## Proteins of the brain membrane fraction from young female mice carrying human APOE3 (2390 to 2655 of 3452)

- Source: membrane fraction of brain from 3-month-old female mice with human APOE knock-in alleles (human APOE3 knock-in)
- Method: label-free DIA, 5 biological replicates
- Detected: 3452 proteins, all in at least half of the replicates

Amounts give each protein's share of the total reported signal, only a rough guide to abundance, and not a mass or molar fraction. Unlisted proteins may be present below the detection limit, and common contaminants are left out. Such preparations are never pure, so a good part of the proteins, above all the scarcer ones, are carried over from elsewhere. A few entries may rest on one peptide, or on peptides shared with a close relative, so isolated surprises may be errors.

rank	gene	description	amount (ppm)	annotated_in
2390	Smarca5	SWI/SNF-related matrix-associated actin-dependent regulator of chromatin subfamily A member 5	32	nucleus and chromosome
2391	Dab2ip	Disabled homolog 2-interacting protein	32	cytoplasm and cell membrane
2392	Nucb1	Nucleobindin-1	32	Golgi and cytoplasm
2393	Cpne9	Copine-9	32	
2394	Prune1	Exopolyphosphatase PRUNE1	32	cytoplasm and nucleus
2395	Dguok	Deoxyguanosine kinase, mitochondrial	32	mitochondrion and cytoplasm
2396	Ppp2r2d	Serine/threonine-protein phosphatase 2A 55 kDa regulatory subunit B delta isoform	32	cytoplasm
2397	Syt3	Synaptotagmin-3	32	cell membrane and cytoplasmic vesicle
2398	Chmp5	Charged multivesicular body protein 5	32	cytoplasm and cytosol
2399	Zmpste24	CAAX prenyl protease 1 homolog	32	endoplasmic reticulum and nucleus
2400	Sh3kbp1	SH3 domain-containing kinase-binding protein 1	32	cytoplasm and cytoskeleton
2401	Acin1	Apoptotic chromatin condensation inducer in the nucleus	32	nucleus and nucleoplasm
2402	Pdpr	Pyruvate dehydrogenase phosphatase regulatory subunit, mitochondrial	32	mitochondrion
2403	Hars1	Histidine--tRNA ligase, cytoplasmic	32	cytoplasm
2404	Rraga	Ras-related GTP-binding protein A	32	cytoplasm and nucleus
2405	Pi4k2a	Phosphatidylinositol 4-kinase type 2-alpha	32	Golgi and membrane raft
2406	Nova2	RNA-binding protein Nova-2	32	nucleus
2407	Cdv3	Protein CDV3	32	cytoplasm
2408	Itpa	Inosine triphosphate pyrophosphatase	32	cytoplasm
2409	Pex14	Peroxisomal membrane protein PEX14	32	peroxisome
2410	Rcc2	Protein RCC2	32	nucleus and nucleolus
2411	Srprb	Signal recognition particle receptor subunit beta	32	endoplasmic reticulum
2412	Tns1	Tensin-1	32	cell surface and cell junction
2413	Hnrnpll	Heterogeneous nuclear ribonucleoprotein L-like	32	
2414	Psmc4	26S proteasome regulatory subunit 6B	32	cytoplasm and nucleus
2415	Stk39	STE20/SPS1-related proline-alanine-rich protein kinase	31	cytoplasm and nucleus
2416	Arhgap35	Rho GTPase-activating protein 35	31	cytoplasm and cytoskeleton
2417	Ak2	Adenylate kinase 2, mitochondrial	31	mitochondrion
2418	Eva1a	Protein eva-1 homolog A	31	endoplasmic reticulum and lysosome
2419	Spg7	Mitochondrial inner membrane m-AAA protease component paraplegin	31	mitochondrion
2420	Slc23a2	Solute carrier family 23 member 2	31	cell membrane
2421	Wdr11	WD repeat-containing protein 11	31	cytoplasm and cytoskeleton
2422	Gpr37l1	G-protein coupled receptor 37-like 1	31	cell membrane and cell projection
2423	Tbc1d24	TBC1 domain family member 24	31	cell membrane and cytoplasm
2424	Ap3s1	AP-3 complex subunit sigma-1	31	Golgi and cytoplasmic vesicle membrane
2425	Pomgnt2	Protein O-linked-mannose beta-1,4-N-acetylglucosaminyltransferase 2	31	endoplasmic reticulum
2426	Wbp2	WW domain-binding protein 2	31	cytoplasm and nucleus
2427	Trim32	E3 ubiquitin-protein ligase TRIM32	31	cytoplasm
2428	Rab11fip2	Rab11 family-interacting protein 2	31	cell membrane and recycling endosome membrane
2429	Coasy	Bifunctional coenzyme A synthase	31	cytoplasm and mitochondrion
2430	Hip1	Huntingtin-interacting protein 1	31	cytoplasm and nucleus
2431	Klc2	Kinesin light chain 2	31	cytoplasm and cytoskeleton
2432	Ndufab1	Acyl carrier protein, mitochondrial	31	mitochondrion
2433	Mmgt1	ER membrane protein complex subunit 5	31	endoplasmic reticulum and Golgi
2434	Copz1	Coatomer subunit zeta-1	31	cytoplasm and Golgi
2435	Rars1	Arginine--tRNA ligase, cytoplasmic	31	cytoplasm and cytosol
2436	Slc7a10	Asc-type amino acid transporter 1	31	cell membrane
2437	Vwa5a	von Willebrand factor A domain-containing protein 5A	31	
2438	Fam13c	Protein FAM13C	31	
2439	Copg2	Coatomer subunit gamma-2	31	cytoplasm and cytosol
2440	Snrnp40	U5 small nuclear ribonucleoprotein 40 kDa protein	31	nucleus
2441	Bzw1	eIF5-mimic protein 2	31	
2442	Srpk2	SRSF protein kinase 2	31	cytoplasm and nucleus
2443	Csnk1g3	Casein kinase I isoform gamma-3	31	cytoplasm
2444	Bbs10	BBSome complex assembly protein BBS10	31	cell projection and cilium
2445	Npc1	NPC intracellular cholesterol transporter 1	31	late endosome membrane and lysosome
2446	Ppp2r1b	Serine/threonine-protein phosphatase 2A 65 kDa regulatory subunit A beta isoform	31	
2447	Psmd6	26S proteasome non-ATPase regulatory subunit 6	31	
2448	Kif1a	Kinesin-like protein KIF1A	31	cytoplasm and cytoskeleton
2449	Coq3	Ubiquinone biosynthesis O-methyltransferase, mitochondrial	30	mitochondrion
2450	Vta1	Vacuolar protein sorting-associated protein VTA1 homolog	30	cytoplasm and endosome membrane
2451	Ppp1r3f	Protein phosphatase 1 regulatory subunit 3F	30	membrane
2452	Prkaa1	5'-AMP-activated protein kinase catalytic subunit alpha-1	30	cytoplasm and nucleus
2453	Ech1	Delta(3,5)-Delta(2,4)-dienoyl-CoA isomerase, mitochondrial	30	mitochondrion and peroxisome
2454	Adgrb2	Adhesion G protein-coupled receptor B2	30	cell membrane and secreted
2455	Aplp2	Amyloid beta precursor like protein 2	30	cell membrane and nucleus
2456	Glipr2	Golgi-associated plant pathogenesis-related protein 1	30	Golgi
2457	Efnb3	Ephrin-B3	30	membrane
2458	Xpnpep1	Xaa-Pro aminopeptidase 1	30	cytoplasm and cytosol
2459	Slc25a19	Mitochondrial thiamine pyrophosphate carrier	30	mitochondrion
2460	Ablim3	Actin-binding LIM protein 3	30	cytoplasm
2461	Scfd1	Sec1 family domain-containing protein 1	30	cytoplasm and endoplasmic reticulum
2462	Acadsb	Short/branched chain specific acyl-CoA dehydrogenase, mitochondrial	30	mitochondrion
2463	Smc1a	Structural maintenance of chromosomes protein 1A	30	nucleus and chromosome
2464	Tacc1	Transforming acidic coiled-coil-containing protein 1	30	cytoplasm and nucleus
2465	Mcam	Cell surface glycoprotein MUC18	30	membrane
2466	C2cd4c	C2 calcium-dependent domain-containing protein 4C	30	
2467	Slmap	Sarcolemmal membrane-associated protein	30	cell membrane and sarcolemma
2468	Atg9a	Autophagy-related protein 9A	30	preautophagosomal structure membrane and cytoplasmic vesicle
2469	Pde4a	3',5'-cyclic-AMP phosphodiesterase 4A	30	cytoplasm and cytosol
2470	Nwd2	NACHT and WD repeat domain-containing protein 2	29	
2471	Fahd1	Oxaloacetate tautomerase FAHD1, mitochondrial	29	mitochondrion and cytoplasm
2472	Cbln1	Cerebellin-1	29	secreted and postsynaptic cell membrane
2473	Tcp11l1	T-complex protein 11-like protein 1	29	
2474	Rragc	Ras-related GTP-binding protein C	29	cytoplasm and nucleus
2475	Oxsm	3-oxoacyl-[acyl-carrier-protein] synthase, mitochondrial	29	mitochondrion
2476	Gpc6	Glypican-6	29	cell membrane and secreted
2477	Adss2	Adenylosuccinate synthetase isozyme 2	29	cytoplasm and mitochondrion
2478	Ptpn23	Tyrosine-protein phosphatase non-receptor type 23	29	nucleus and cytoplasm
2479	Acat2	Acetyl-CoA acetyltransferase, cytosolic	29	cytoplasm and cytosol
2480	Aldh9a1	4-trimethylaminobutyraldehyde dehydrogenase	29	cytoplasm and cytosol
2481	Cd44	CD44 antigen	29	cell membrane and cell projection
2482	Ube2j1	Ubiquitin-conjugating enzyme E2 J1	29	endoplasmic reticulum
2483	Lars1	Leucine--tRNA ligase, cytoplasmic	29	cytoplasm
2484	Trpm1	Transient receptor potential cation channel subfamily M member 1	29	cell membrane and endoplasmic reticulum
2485	Cr1l	Complement component receptor 1-like protein	29	membrane
2486	FAM120A	Constitutive coactivator of PPAR-gamma-like protein 1	29	cytoplasm and cell membrane
2487	Ensa	Alpha-endosulfine	29	cytoplasm
2488	Lsm4	U6 snRNA-associated Sm-like protein LSm4	29	nucleus
2489	Ptcd3	Small ribosomal subunit protein mS39	29	mitochondrion
2490	Hspb1	Heat shock protein beta-1	29	cytoplasm and nucleus
2491	Slc1a1	Excitatory amino acid transporter 3	29	cell membrane and apical cell membrane
2492	Glrx	Glutaredoxin-1	29	cytoplasm
2493	RtcA	RNA 3'-terminal phosphate cyclase	29	nucleus and nucleoplasm
2494	Clic4	Chloride intracellular channel protein 4	29	cytoplasm and cytoskeleton
2495	Coro7	Coronin-7	28	Golgi and cytoplasmic vesicle
2496	Iba57	Iron-sulfur cluster assembly factor IBA57, mitochondrial	28	mitochondrion
2497	Atic	Bifunctional purine biosynthesis protein ATIC	28	cytoplasm and cytosol
2498	Oga	Protein O-GlcNAcase	28	cytoplasm and nucleus
2499	Rin1	Ras and Rab interactor 1	28	cytoplasm and membrane
2500	Kcna4	Potassium voltage-gated channel subfamily A member 4	28	cell membrane and cell projection
2501	Larp1	La-related protein 1	28	cytoplasm and cytoplasmic granule
2502	Ccdc47	PAT complex subunit CCDC47	28	endoplasmic reticulum and rough endoplasmic reticulum membrane
2503	Apba1	Amyloid-beta A4 precursor protein-binding family A member 1	28	cytoplasm and perinuclear region
2504	Gstk1	Glutathione S-transferase kappa 1	28	mitochondrion
2505	Endog	Endonuclease G, mitochondrial	28	mitochondrion
2506	Spire1	Protein spire homolog 1	28	cytoplasm and cytoskeleton
2507	Rps15	Small ribosomal subunit protein uS19	28	cytoplasm
2508	Pgam5	Serine/threonine-protein phosphatase PGAM5, mitochondrial	28	mitochondrion
2509	Sf3b4	Splicing factor 3B subunit 4	28	nucleus
2510	Rgs14	Regulator of G-protein signaling 14	28	nucleus and pml body
2511	Gpaa1	GPI-anchor transamidase component GPAA1	28	endoplasmic reticulum
2512	Fbll1	RNA 2'-O-methyltransferase FBLL1	28	nucleus and nucleolus
2513	Mark3	MAP/microtubule affinity-regulating kinase 3	28	cell membrane and cell projection
2514	Limch1	LIM and calponin homology domains-containing protein 1	28	cytoplasm and cytoskeleton
2515	Kcna3	Potassium voltage-gated channel subfamily A member 3	28	cell membrane
2516	Luc7l3	Luc7-like protein 3	28	nucleus
2517	Micu1	Calcium uptake protein 1, mitochondrial	28	mitochondrion
2518	Smc3	Structural maintenance of chromosomes protein 3	28	nucleus and chromosome
2519	Brox	BRO1 domain-containing protein BROX	28	nucleus
2520	Nln	Neurolysin, mitochondrial	28	mitochondrion and cytoplasm
2521	Ecsit	Evolutionarily conserved signaling intermediate in Toll pathway, mitochondrial	28	cytoplasm and nucleus
2522	Actr10	Actin-related protein 10	28	cytoplasm and cytoskeleton
2523	Rims4	Regulating synaptic membrane exocytosis protein 4	28	synapse
2524	Ssr3	Translocon-associated protein subunit gamma	28	endoplasmic reticulum
2525	Mcat	Malonyl-CoA-acyl carrier protein transacylase, mitochondrial	28	mitochondrion
2526	Manf	Mesencephalic astrocyte-derived neurotrophic factor	28	secreted and endoplasmic reticulum
2527	Ahi1	Jouberin	28	cytoplasm and cytoskeleton
2528	Gabra4	Gamma-aminobutyric acid receptor subunit alpha-4	28	cell membrane and postsynaptic cell membrane
2529	Tapt1	Transmembrane anterior posterior transformation protein 1	27	cytoplasm and cytoskeleton
2530	Nae1	NEDD8-activating enzyme E1 regulatory subunit	27	cell membrane
2531	Hebp1	Heme-binding protein 1	27	cytoplasm
2532	Rabgap1	Rab GTPase-activating protein 1	27	cytoplasm and cytosol
2533	Arl1	ADP-ribosylation factor-like protein 1	27	Golgi and membrane
2534	Ist1	IST1 homolog	27	cytoplasmic vesicle and cytoplasm
2535	Tsc2	Tuberin	27	lysosome and cytoplasm
2536	Kif3b	Kinesin-like protein KIF3B	27	cytoplasm and cytoskeleton
2537	Ly6h	Lymphocyte antigen 6H	27	cell membrane
2538	Sgta	Small glutamine-rich tetratricopeptide repeat-containing protein alpha	27	cytoplasm and nucleus
2539	Ethe1	Persulfide dioxygenase ETHE1, mitochondrial	27	cytoplasm and nucleus
2540	Rsl1d1	Ribosomal L1 domain-containing protein 1	27	nucleus and nucleolus
2541	Rims2	Regulating synaptic membrane exocytosis protein 2	27	synapse and synaptosome
2542	Prkag1	5'-AMP-activated protein kinase subunit gamma-1	27	
2543	Fam98a	Protein FAM98A	27	
2544	Pick1	PRKCA-binding protein	27	cytoplasm and perinuclear region
2545	Sel1l	Protein sel-1 homolog 1	27	endoplasmic reticulum
2546	Arhgap39	Rho GTPase-activating protein 39	27	nucleus
2547	Tusc3	Dolichyl-diphosphooligosaccharide--protein glycosyltransferase subunit TUSC3	27	endoplasmic reticulum
2548	Ccar2	Cell cycle and apoptosis regulator protein 2	27	nucleus and cytoplasm
2549	Pip4p2	Type 2 phosphatidylinositol 4,5-bisphosphate 4-phosphatase	27	late endosome membrane and lysosome
2550	Snx5	Sorting nexin-5	27	endosome and early endosome
2551	Arfgap2	ADP-ribosylation factor GTPase-activating protein 2	27	cytoplasm and Golgi
2552	Bckdk	Branched-chain alpha-ketoacid dehydrogenase kinase	27	mitochondrion
2553	Fam234a	Protein FAM234A	27	membrane
2554	Cyp2d11	Cytochrome P450 2D11	27	endoplasmic reticulum and microsome membrane
2555	Zfyve1	Zinc finger FYVE domain-containing protein 1	27	Golgi and endoplasmic reticulum
2556	Hnrnpf	Heterogeneous nuclear ribonucleoprotein F	27	nucleus and nucleoplasm
2557	Dnajb1	DnaJ homolog subfamily B member 1	26	cytoplasm and nucleus
2558	Evl	Ena/VASP-like protein	26	cytoplasm and cytoskeleton
2559	Pycr3	Pyrroline-5-carboxylate reductase 3	26	cytoplasm
2560	Habp4	Intracellular hyaluronan-binding protein 4	26	nucleus and cytoplasm
2561	Arvcf	Splicing regulator ARVCF	26	cell junction and adherens junction
2562	Hdhd3	Haloacid dehalogenase-like hydrolase domain-containing protein 3	26	
2563	Sema4a	Semaphorin-4A	26	cell membrane
2564	Pde4d	3',5'-cyclic-AMP phosphodiesterase 4D	26	cytoplasm and membrane
2565	Lyn	Tyrosine-protein kinase Lyn	26	cell membrane and nucleus
2566	Serinc5	Serine incorporator 5	26	cell membrane
2567	Cacna1c	Voltage-dependent L-type calcium channel subunit alpha-1C	26	cell membrane and sarcolemma
2568	Htt	Huntingtin	26	cytoplasm and nucleus
2569	Cd38	ADP-ribosyl cyclase/cyclic ADP-ribose hydrolase 1	26	membrane
2570	Slc30a1	Proton-coupled zinc antiporter SLC30A1	26	cell membrane and basolateral cell membrane
2571	Mrpl46	Large ribosomal subunit protein mL46	26	mitochondrion
2572	Mrtfb	Myocardin-related transcription factor B	26	nucleus
2573	Nt5m	5'(3')-deoxyribonucleotidase, mitochondrial	26	mitochondrion
2574	Capn2	Calpain-2 catalytic subunit	26	cytoplasm and cell membrane
2575	Ube3c	Ubiquitin-protein ligase E3C	26	
2576	Uqcc1	Ubiquinol-cytochrome c reductase complex assembly factor 1	26	mitochondrion and cytoplasmic vesicle
2577	Elp1	Elongator complex protein 1	26	cytoplasm and nucleus
2578	Edc4	Enhancer of mRNA-decapping protein 4	26	cytoplasm and p-body
2579	Nit2	Omega-amidase NIT2	26	cytoplasm
2580	Tsn	Translin	25	cytoplasm and nucleus
2581	Krt18	Keratin, type I cytoskeletal 18	25	nucleus and cytoplasm
2582	Eif3h	Eukaryotic translation initiation factor 3 subunit H	25	cytoplasm
2583	Impact	Protein IMPACT	25	cytoplasm
2584	Smchd1	Structural maintenance of chromosomes flexible hinge domain-containing protein 1	25	chromosome
2585	Ipo7	Importin-7	25	cytoplasm and nucleus
2586	Hk3	Hexokinase-3	25	
2587	Prrc2a	Protein PRRC2A	25	cytoplasm and nucleus
2588	Yme1l1	ATP-dependent zinc metalloprotease YME1L1	25	mitochondrion
2589	Sars2	Serine--tRNA ligase, mitochondrial	25	mitochondrion
2590	Abcb9	ABC-type oligopeptide transporter ABCB9	25	lysosome
2591	Get4	Golgi to ER traffic protein 4 homolog	25	cytoplasm and cytosol
2592	Ago2	Protein argonaute-2	25	cytoplasm and p-body
2593	Lgalsl	Galectin-related protein	25	
2594	Vps39	Vam6/Vps39-like protein	25	cytoplasm and lysosome
2595	Vps50	Syndetin	25	recycling endosome and membrane
2596	Arxes1	Adipocyte-related X-chromosome expressed sequence 1	25	endoplasmic reticulum
2597	Aimp1	Aminoacyl tRNA synthase complex-interacting multifunctional protein 1	25	nucleus and cytoplasm
2598	Mrpl10	Large ribosomal subunit protein uL10m	25	mitochondrion
2599	Vamp4	Vesicle-associated membrane protein 4	25	Golgi
2600	Nt5c3a	Cytosolic 5'-nucleotidase 3A	25	cytoplasm
2601	Camkk2	Calcium/calmodulin-dependent protein kinase kinase 2	25	nucleus and cytoplasm
2602	Fdps	Farnesyl pyrophosphate synthase	25	cytoplasm
2603	Ctnna3	Catenin alpha-3	25	cytoplasm and cytoskeleton
2604	Fn3krp	Ketosamine-3-kinase	25	
2605	Erbin	Erbin	25	cell junction and hemidesmosome
2606	Mindy1	Ubiquitin carboxyl-terminal hydrolase MINDY-1	25	
2607	Dcaf7	DDB1- and CUL4-associated factor 7	25	cytoplasm and nucleus
2608	Abcf2	ATP-binding cassette sub-family F member 2	25	
2609	Fah	Fumarylacetoacetase	25	
2610	Gltp	Glycolipid transfer protein	25	cytoplasm
2611	Golt1b	Vesicle transport protein GOT1B	25	Golgi
2612	Spred1	Sprouty-related, EVH1 domain-containing protein 1	25	cell membrane and membrane
2613	Ralgapb	Ral GTPase-activating protein subunit beta	25	
2614	Kiaa1671	Uncharacterized protein KIAA1671	25	
2615	Pak5	Serine/threonine-protein kinase PAK 5	25	mitochondrion and cytoplasm
2616	Eif1	Eukaryotic translation initiation factor 1	25	cytoplasm
2617	Amn1	Protein AMN1 homolog	24	
2618	Pdha2	Pyruvate dehydrogenase E1 component subunit alpha, testis-specific form, mitochondrial	24	mitochondrion
2619	Prmt1	Protein arginine N-methyltransferase 1	24	nucleus and nucleoplasm
2620	Pgap1	GPI inositol-deacylase	24	endoplasmic reticulum
2621	Prep	Prolyl endopeptidase	24	cytoplasm
2622	Lsm12	Protein LSM12	24	cytoplasm
2623	Plpbp	Pyridoxal phosphate homeostasis protein	24	
2624	Spart	Spartin	24	cytoplasm and midbody
2625	Pnkp	Bifunctional polynucleotide phosphatase/kinase	24	nucleus
2626	Nudt3	Diphosphoinositol polyphosphate phosphohydrolase 1	24	cytoplasm and nucleus
2627	Wipf3	WAS/WASL-interacting protein family member 3	24	cytoplasm
2628	Pigu	GPI-anchor transamidase component PIGU	24	endoplasmic reticulum
2629	Cacybp	Calcyclin-binding protein	24	nucleus and cytoplasm
2630	Arpp19	cAMP-regulated phosphoprotein 19	24	cytoplasm
2631	Cbr2	Carbonyl reductase [NADPH] 2	24	mitochondrion
2632	Ptprn	Receptor-type tyrosine-protein phosphatase-like N	24	membrane and cytoplasmic vesicle
2633	Rptor	Regulatory-associated protein of mTOR	24	cytoplasm and lysosome
2634	Kcnq2	Potassium voltage-gated channel subfamily KQT member 2	24	cell membrane
2635	Cds1	Phosphatidate cytidylyltransferase 1	24	endoplasmic reticulum
2636	Eif4g3	Eukaryotic translation initiation factor 4 gamma 3	24	
2637	Slc22a23	Solute carrier family 22 member 23	24	membrane
2638	Acsf3	Malonate--CoA ligase ACSF3, mitochondrial	24	mitochondrion
2639	Slc25a35	Solute carrier family 25 member 35	24	mitochondrion
2640	Rasgrp2	RAS guanyl-releasing protein 2	24	cytoplasm and cytosol
2641	Nedd4	E3 ubiquitin-protein ligase NEDD4	24	cytoplasm and nucleus
2642	G3bp1	Ras GTPase-activating protein-binding protein 1	24	cytoplasm and cytosol
2643	Supt16h	FACT complex subunit SPT16	24	nucleus and chromosome
2644	Ppp1r2	Protein phosphatase inhibitor 2	24	
2645	Cacnb1	Voltage-dependent L-type calcium channel subunit beta-1	24	cell membrane and sarcolemma
2646	Carmil1	F-actin-uncapping protein LRRC16A	24	cytoplasm and cytoskeleton
2647	Fam120c	Constitutive coactivator of PPAR-gamma-like protein 2	24	
2648	Mul1	Mitochondrial ubiquitin ligase activator of NFKB 1	24	mitochondrion and peroxisome
2649	Usp7	Ubiquitin carboxyl-terminal hydrolase 7	24	nucleus and cytoplasm
2650	Rab2b	Ras-related protein Rab-2B	24	cell membrane and endoplasmic reticulum
2651	Rae1	mRNA export factor	23	cytoplasm and nucleus
2652	Degs1	Sphingolipid delta(4)-desaturase DES1	23	mitochondrion and endoplasmic reticulum
2653	Cnnm2	Metal transporter CNNM2	23	cell membrane
2654	Mfsd6	Major facilitator superfamily domain-containing protein 6	23	membrane
2655	Cpt1a	Carnitine O-palmitoyltransferase 1, liver isoform	23	mitochondrion